## IL2RB, Interleukin-2 receptor subunit beta, Homo sapiens

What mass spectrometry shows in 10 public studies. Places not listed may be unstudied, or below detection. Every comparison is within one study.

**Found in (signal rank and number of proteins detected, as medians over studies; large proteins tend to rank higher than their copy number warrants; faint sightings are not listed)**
* urine; #1000 of 2000 (5 studies, 640 to 1500)
* CD8+ CAR-T cells; #3000 of 6400 (1 study)
* CD4+ T cells; #4300 of 7700 (1 study)
* lymphoma cell lines; #6100 of 9100 (1 study)

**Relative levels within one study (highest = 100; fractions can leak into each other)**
* TALL-104 cells 100, COG-LL-356h cells 94, CCRF-SB cells 71, MOLT-3 cells 24, down to MHH-CALL-2 cells 8

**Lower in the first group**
* urine of people in living kidney transplantation | recipients 4 weeks after transplantation vs donors before transplantation | 2.1x (n=23)

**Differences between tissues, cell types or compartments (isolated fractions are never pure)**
* Homo sapiens CD4+ T cells | membrane/organelle fraction vs cytosol, resting cells | 2.7x higher (n=3)